## Protein abundance in healthy mouse liver (olive oil vehicle controls) [1-413 of 7030]

Livers were taken from male C57BL/6 mice that received only olive oil injections. They were the vehicle controls in a study of carbon tetrachloride-induced liver fibrosis. Whole-tissue lysates were digested and measured by isobaric-tag proteomics.

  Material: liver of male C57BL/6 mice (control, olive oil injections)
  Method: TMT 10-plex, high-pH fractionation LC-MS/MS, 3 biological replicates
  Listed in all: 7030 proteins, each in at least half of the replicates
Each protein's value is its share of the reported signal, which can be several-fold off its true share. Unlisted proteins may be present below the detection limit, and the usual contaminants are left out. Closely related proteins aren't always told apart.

  Cps1 [Q8C196]  0.73%
  Selenbp2 [Q63836]  0.31%
  Ahcy [P50247]  0.29%
  Fasn [P19096]  0.29%
  Aldh1l1 [Q8R0Y6]  0.27%
  Myh9 [Q8VDD5]  0.25%
  Sptan1 [P16546]  0.25%
  Plec [Q9QXS1]  0.24%
  Rgn [Q64374]  0.24%
  Pygl [Q9ET01]  0.24%
  P4hb [P09103]  0.23%
  Akr1c6 [P70694]  0.23%
  Hspa8 [P63017]  0.23%
  Aox3 [G3X982]  0.22%
  Dync1h1 [Q9JHU4]  0.22%
  Acsl1 [P41216]  0.22%
  Mthfd1 [Q922D8]  0.22%
  Cltc [Q68FD5]  0.21%
  Sardh [Q99LB7]  0.21%
  Atp5f1b [P56480]  0.21%
  Hsp90b1 [P08113]  0.21%
  Hsp90ab1 [P11499]  0.21%
  Pdia4 [P08003]  0.21%
  Eef1a1 [P10126]  0.21%
  Mup2 [P11589]  0.2%
  Snd1 [Q78PY7]  0.19%
  Hspa5 [P20029]  0.18%
  Ass1 [P16460]  0.18%
  Aldh1a1 [P24549]  0.18%
  Ephx2 [P34914]  0.18%
  Calr [P14211]  0.18%
  Hspd1 [P63038]  0.18%
  Atp5f1a [Q03265]  0.18%
  Ces1d [Q8VCT4]  0.18%
  Mttp [O08601]  0.18%
  Bhmt [O35490]  0.17%
  Adh1 [P00329]  0.17%
  Flnb [Q80X90]  0.17%
  Gsta3 [P30115]  0.16%
  Sord [Q64442]  0.16%
  Idh1 [O88844]  0.16%
  Pgk1 [P09411]  0.16%
  Anxa6 [P14824]  0.16%
  C3 [P01027]  0.16%
  Lrpprc [Q6PB66]  0.16%
  Glud1 [P26443]  0.16%
  Eef2 [P58252]  0.16%
  Pdia3 [P27773]  0.15%
  Tf [Q921I1]  0.15%
  Sptbn1 [Q62261]  0.15%
  Rrbp1 [Q99PL5]  0.14%
  Iqgap2 [Q3UQ44]  0.14%
  Cct8 [P42932]  0.14%
  Ftcd [Q91XD4]  0.14%
  Acly [Q91V92]  0.14%
  Tln1 [P26039]  0.14%
  Hdlbp [Q8VDJ3]  0.14%
  Cpt2 [P52825]  0.14%
  Gpd1 [P13707]  0.14%
  Aldh4a1 [Q8CHT0]  0.14%
  Eif4a1 [P60843]  0.14%
  Aco1 [P28271]  0.13%
  Asl [Q91YI0]  0.13%
  Pc [Q05920]  0.13%
  Pcca [Q91ZA3]  0.13%
  Acaa2 [Q8BWT1]  0.13%
  Acadvl [P50544]  0.13%
  Acsm1 [Q91VA0]  0.13%
  Apob [E9Q414]  0.13%
  Fmo5 [P97872]  0.13%
  Hadha [Q8BMS1]  0.13%
  Aars1 [Q8BGQ7]  0.13%
  Dmgdh [Q9DBT9]  0.13%
  Eprs1 [Q8CGC7]  0.12%
  Ehhadh [Q9DBM2]  0.12%
  Aass [Q99K67]  0.12%
  Aldh6a1 [Q9EQ20]  0.12%
  Slc25a13 [Q9QXX4]  0.12%
  Eif3a [P23116]  0.12%
  Comt [O88587]  0.12%
  Hspa4 [Q61316]  0.12%
  Mdh2 [P08249]  0.12%
  Macf1 [Q9QXZ0]  0.12%
  Glyat [Q91XE0]  0.12%
  Gcn1 [E9PVA8]  0.12%
  Lrp1 [Q91ZX7]  0.12%
  Vwa8 [Q8CC88]  0.12%
  Aldh2 [P47738]  0.12%
  Slc25a5 [P51881]  0.11%
  Vcp [Q01853]  0.11%
  Dsp [E9Q557]  0.11%
  Dpyd [Q8CHR6]  0.11%
  Ces1f [Q91WU0]  0.11%
  Hspa9 [P38647]  0.11%
  Fh [P97807]  0.11%
  Cct2 [P80314]  0.11%
  Scp2 [P32020]  0.11%
  Actn4 [P57780]  0.11%
  Acox1 [Q9R0H0]  0.11%
  Gdi2 [Q61598]  0.11%
  Tkfc [Q8VC30]  0.11%
  Alb [P07724]  0.11%
  Fabp1 [P12710]  0.11%
  Uroc1 [Q8VC12]  0.11%
  Sucla2 [Q9Z2I9]  0.11%
  Hpd [P49429]  0.11%
  Glul [P15105]  0.11%
  Uggt1 [Q6P5E4]  0.11%
  Ranbp2 [Q9ERU9]  0.11%
  H1-3 [P43277]  0.11%
  Etfb [Q9DCW4]  0.11%
  Eno1 [P17182]  0.1%
  Ugp2 [Q91ZJ5]  0.1%
  Cat [P24270]  0.1%
  Cyp2c29 [Q64458]  0.1%
  Tars1 [Q9D0R2]  0.1%
  Mug1 [P28665]  0.1%
  Acat1 [Q8QZT1]  0.1%
  Cyp2f2 [P33267]  0.1%
  Calm3/Calm2/Calm1 [P0DP28]  0.1%
  Ogdh [Q60597]  0.1%
  Tufm [Q8BFR5]  0.1%
  Krt18 [P05784]  0.1%
  Hsp90aa1 [P07901]  0.099%
  Hadh [Q61425]  0.099%
  Etfdh [Q921G7]  0.099%
  Mmut [P16332]  0.098%
  Acsf2 [Q8VCW8]  0.098%
  Eif4g1 [Q6NZJ6]  0.098%
  Pls3 [Q99K51]  0.097%
  Gapdh [P16858]  0.096%
  Aco2 [Q99KI0]  0.096%
  Akr1a1 [Q9JII6]  0.095%
  Sec14l2 [Q99J08]  0.095%
  Shmt1 [P50431]  0.095%
  Actg1 [P63260]  0.095%
  Lonp1 [Q8CGK3]  0.094%
  Ncl [P09405]  0.094%
  Acaca [Q5SWU9]  0.094%
  Cyp4a12a [Q91WL5]  0.094%
  Gpt [Q8QZR5]  0.093%
  Fn1 [P11276]  0.093%
  Pccb [Q99MN9]  0.093%
  Pck1 [Q9Z2V4]  0.093%
  Gstm3 [P19639]  0.092%
  Rdx [P26043]  0.092%
  Sdha [Q8K2B3]  0.092%
  Canx [P35564]  0.091%
  Aldh8a1 [Q8BH00]  0.091%
  Atp1a1 [Q8VDN2]  0.09%
  Mia3 [Q8BI84]  0.09%
  Akr1c13 [Q8VC28]  0.09%
  Eppk1 [Q8R0W0]  0.09%
  Slc27a5 [Q4LDG0]  0.09%
  Hspe1 [Q64433]  0.09%
  Acads [Q07417]  0.089%
  Pklr [P53657]  0.089%
  Ugt2a3 [Q8BWQ1]  0.089%
  Mccc1 [Q99MR8]  0.089%
  Uba1 [Q02053]  0.089%
  Hsd11b1 [P50172]  0.089%
  Cyp2e1 [Q05421]  0.089%
  Eea1 [Q8BL66]  0.088%
  Cct3 [P80318]  0.088%
  Ugt2b17 [P17717]  0.088%
  Nudt7 [Q99P30]  0.087%
  Psmd1 [Q3TXS7]  0.087%
  Prep [Q9QUR6]  0.087%
  Xdh [Q00519]  0.087%
  Slc27a2 [O35488]  0.087%
  Glo1 [Q9CPU0]  0.086%
  Pa2g4 [P50580]  0.086%
  Hyou1 [Q9JKR6]  0.086%
  Stip1 [Q60864]  0.086%
  Aldh1b1 [Q9CZS1]  0.085%
  Copa [Q8CIE6]  0.085%
  Ubr4 [A2AN08]  0.084%
  Vcl [Q64727]  0.084%
  Tkt [P40142]  0.083%
  Rpn1 [Q91YQ5]  0.083%
  Flna [Q8BTM8]  0.083%
  Ldha [P06151]  0.083%
  Nars1 [Q8BP47]  0.082%
  Tpp2 [Q64514]  0.082%
  Ephx1 [Q9D379]  0.082%
  Dars1 [Q922B2]  0.082%
  Ak2 [Q9WTP6]  0.082%
  Lap3 [Q9CPY7]  0.082%
  Ttn [A2ASS6]  0.081%
  Adk [P55264]  0.081%
  Abcd3 [P55096]  0.081%
  Rpl3 [P27659]  0.081%
  Hsd17b4 [P51660]  0.08%
  Krt8 [P11679]  0.08%
  Pdia6 [Q922R8]  0.08%
  Gldc [Q91W43]  0.08%
  Rdh7 [O88451]  0.079%
  Serpina3k [P07759]  0.079%
  Hal [P35492]  0.079%
  Gnmt [Q9QXF8]  0.079%
  Khk [P97328]  0.079%
  Echs1 [Q8BH95]  0.079%
  Atp2a2 [O55143]  0.079%
  Rps3 [P62908]  0.078%
  Cyp7b1 [Q60991]  0.078%
  Haao [Q78JT3]  0.078%
  Acox2 [Q9QXD1]  0.077%
  Hmgcs2 [P54869]  0.077%
  Snrnp200 [Q6P4T2]  0.077%
  Cand1 [Q6ZQ38]  0.076%
  Prdx6 [O08709]  0.076%
  Agxt2 [Q3UEG6]  0.076%
  Cyp2a12 [P56593]  0.076%
  Msn [P26041]  0.076%
  Aifm1 [Q9Z0X1]  0.076%
  Hgd [O09173]  0.075%
  Tpr [F6ZDS4]  0.075%
  Vps13c [Q8BX70]  0.075%
  Ndufs1 [Q91VD9]  0.075%
  Atp11c [Q9QZW0]  0.074%
  Gys2 [Q8VCB3]  0.074%
  Iars1 [Q8BU30]  0.074%
  Cyp3a11 [Q64459]  0.073%
  Por [P37040]  0.073%
  Gulo [P58710]  0.073%
  Abcb11 [Q9QY30]  0.072%
  Cpt1a [P97742]  0.072%
  Pgm1 [Q9D0F9]  0.072%
  Ddx1 [Q91VR5]  0.072%
  Inmt [P40936]  0.072%
  Maob [Q8BW75]  0.071%
  Egfr [Q01279]  0.071%
  Keg1 [Q9DCY0]  0.071%
  Cfl1 [P18760]  0.071%
  Usp9x [P70398]  0.071%
  Abcc2 [Q8VI47]  0.071%
  Atp5pb [Q9CQQ7]  0.07%
  Ap1b1 [O35643]  0.07%
  Eif5b [Q05D44]  0.07%
  Atp5po [Q9DB20]  0.07%
  Psmc2 [P46471]  0.069%
  Mrc1 [Q61830]  0.069%
  Rnf213 [E9Q555]  0.069%
  Dbt [P53395]  0.069%
  Eef1g [Q9D8N0]  0.069%
  Aldh7a1 [Q9DBF1]  0.069%
  Hnrnpu [Q8VEK3]  0.069%
  Ddx3y [Q62095]  0.068%
  Mat1a [Q91X83]  0.068%
  Cyp2c50 [Q91X77]  0.068%
  Tuba1c [P68373]  0.068%
  Etfa [Q99LC5]  0.068%
  Slco1a1 [Q9QXZ6]  0.068%
  Kyat3 [Q71RI9]  0.068%
  Rps2 [P25444]  0.068%
  Abat [P61922]  0.068%
  Hacl1 [Q9QXE0]  0.068%
  Gcdh [Q60759]  0.068%
  Pzp [Q61838]  0.068%
  Fbp1 [Q9QXD6]  0.067%
  Cndp2 [Q9D1A2]  0.067%
  Uqcrc2 [Q9DB77]  0.067%
  Suclg2 [Q9Z2I8]  0.067%
  Ganab [Q8BHN3]  0.067%
  Gpt2 [Q8BGT5]  0.067%
  Fgb [Q8K0E8]  0.067%
  Cyp27a1 [Q9DBG1]  0.067%
  Csad [Q9DBE0]  0.067%
  Vim [P20152]  0.066%
  Ak3 [Q9WTP7]  0.066%
  Rps9 [Q6ZWN5]  0.066%
  Esd [Q9R0P3]  0.066%
  Tpi1 [P17751]  0.066%
  Mvp [Q9EQK5]  0.066%
  Psmc4 [P54775]  0.066%
  Psmc1 [P62192]  0.066%
  Oplah [Q8K010]  0.066%
  Stard10 [Q9JMD3]  0.065%
  Trap1 [Q9CQN1]  0.065%
  Arg1 [Q61176]  0.065%
  Psma6 [Q9QUM9]  0.065%
  Dstn [Q9R0P5]  0.065%
  Ctnna1 [P26231]  0.064%
  Aldob [Q91Y97]  0.064%
  Taldo1 [Q93092]  0.064%
  Mccc2 [Q3ULD5]  0.064%
  Ces2a [Q8QZR3]  0.064%
  Stt3a [P46978]  0.063%
  Rnh1 [Q91VI7]  0.063%
  Prdx1 [P35700]  0.063%
  Ddb1 [Q3U1J4]  0.063%
  Aadac [Q99PG0]  0.063%
  Ppia [P17742]  0.063%
  Hsd3b5 [Q61694]  0.063%
  Pah [P16331]  0.062%
  Acadm [P45952]  0.062%
  Letm1 [Q9Z2I0]  0.061%
  Crot [Q9DC50]  0.061%
  Gstt1 [Q64471]  0.061%
  Cyp2c70 [Q91W64]  0.061%
  Tomm70 [Q9CZW5]  0.061%
  Opa1 [P58281]  0.06%
  Cct5 [P80316]  0.06%
  Acaa1b [Q8VCH0]  0.06%
  Dpp4 [P28843]  0.06%
  Copg1 [Q9QZE5]  0.059%
  Cryz [P47199]  0.059%
  Tgm2 [P21981]  0.059%
  Ide [Q9JHR7]  0.058%
  Eif3c [Q8R1B4]  0.058%
  Ywhae [P62259]  0.058%
  Qdpr [Q8BVI4]  0.058%
  Dnajc3 [Q91YW3]  0.058%
  Myo1b [P46735]  0.058%
  Prodh [Q9WU79]  0.058%
  Amacr [O09174]  0.058%
  Rpl4 [Q9D8E6]  0.058%
  Aldh5a1 [Q8BWF0]  0.058%
  Psmd3 [P14685]  0.058%
  Got1 [P05201]  0.058%
  Got2 [P05202]  0.058%
  Ndufs2 [Q91WD5]  0.058%
  Hspg2 [Q05793]  0.058%
  Psmd12 [Q9D8W5]  0.058%
  Lman1 [Q9D0F3]  0.058%
  Pnp [P23492]  0.058%
  Idh2 [P54071]  0.058%
  Gstz1 [Q9WVL0]  0.058%
  Prpf8 [Q99PV0]  0.058%
  Vars1 [Q9Z1Q9]  0.057%
  Cluh [Q5SW19]  0.057%
  Tln2 [Q71LX4]  0.057%
  Me1 [P06801]  0.057%
  Dpys [Q9EQF5]  0.057%
  Sod1 [P08228]  0.057%
  Txnrd1 [Q9JMH6]  0.057%
  Ppa1 [Q9D819]  0.057%
  Ndufv1 [Q91YT0]  0.057%
  Psmd2 [Q8VDM4]  0.057%
  Hsph1 [Q61699]  0.057%
  Myo18a [Q9JMH9]  0.057%
  Cth [Q8VCN5]  0.056%
  Rpl7 [P14148]  0.056%
  Rps3a [P97351]  0.056%
  Adh5 [P28474]  0.056%
  Copb2 [O55029]  0.056%
  Fth1 [P09528]  0.056%
  Apeh [Q8R146]  0.056%
  Ttc38 [A3KMP2]  0.055%
  Pdia5 [Q921X9]  0.055%
  Gstt3 [Q99L20]  0.055%
  Acsl5 [Q8JZR0]  0.055%
  Atad3a [Q925I1]  0.055%
  C4b [P01029]  0.055%
  Otc [P11725]  0.055%
  Slc25a20 [Q9Z2Z6]  0.055%
  Cct4 [P80315]  0.055%
  Pdcd6ip [Q9WU78]  0.055%
  Uso1 [Q9Z1Z0]  0.054%
  Alad [P10518]  0.054%
  Rab1b [Q9D1G1]  0.054%
  Kmo [Q91WN4]  0.054%
  Cyp2d10 [P24456]  0.054%
  Akr1d1 [Q8VCX1]  0.054%
  Eif2s3x [Q9Z0N1]  0.054%
  Gk [Q64516]  0.054%
  Echdc1 [Q9D9V3]  0.054%
  Aldh9a1 [Q9JLJ2]  0.054%
  Hsd17b12 [O70503]  0.054%
  Chdh [Q8BJ64]  0.053%
  Immt [Q8CAQ8]  0.053%
  Myh10 [Q61879]  0.053%
  Agxt [O35423]  0.053%
  Bckdha [P50136]  0.053%
  Bphl [Q8R164]  0.053%
  Gstp1 [P19157]  0.053%
  Cyp2a5/Cyp2a4 [P20852]  0.053%
  Vdac1 [Q60932]  0.053%
  Uqcrb [Q9D855]  0.053%
  Cpox [P36552]  0.053%
  Slc25a15 [Q9WVD5]  0.053%
  Ivd [Q9JHI5]  0.053%
  Sec23a [Q01405]  0.052%
  Pipox [Q9D826]  0.052%
  Hmgcl [P38060]  0.052%
  Ndufv2 [Q9D6J6]  0.052%
  Gpd2 [Q64521]  0.052%
  Hibch [Q8QZS1]  0.052%
  H6pd [Q8CFX1]  0.052%
  Abhd14b [Q8VCR7]  0.052%
  Hnrnpa2b1 [O88569]  0.052%
  Cct7 [P80313]  0.052%
  Lta4h [P24527]  0.052%
  Mlec [Q6ZQI3]  0.052%
  Pabpc1 [P29341]  0.052%
  Rps11 [P62281]  0.051%
  Ndufa9 [Q9DC69]  0.051%
  Numa1 [E9Q7G0]  0.051%
  Atic [Q9CWJ9]  0.051%
  Cgn [P59242]  0.051%
  Acad11 [Q80XL6]  0.051%
  Man2a1 [P27046]  0.051%
  Psap [Q61207]  0.051%
  Lars1 [Q8BMJ2]  0.051%
  Farsb [Q9WUA2]  0.051%
  Huwe1 [Q7TMY8]  0.051%
  Cbr1 [P48758]  0.051%
  Smc1a [Q9CU62]  0.051%
  Nme2 [Q01768]  0.051%
  Glod4 [Q9CPV4]  0.05%
  Copb1 [Q9JIF7]  0.05%
  Cyc1 [Q9D0M3]  0.05%
  Kars1 [Q99MN1]  0.05%

Hepatocyte metabolism dominates the top of the list: the urea cycle enzymes Cps1 and Ass1, methionine and folate cycle enzymes (Ahcy, Bhmt, Aldh1l1, Mthfd1), liver glycogen phosphorylase and regucalcin. Very large proteins such as plectin, spectrin and cytoplasmic dynein rank higher than their molar amounts would suggest, because they yield many measurable peptides.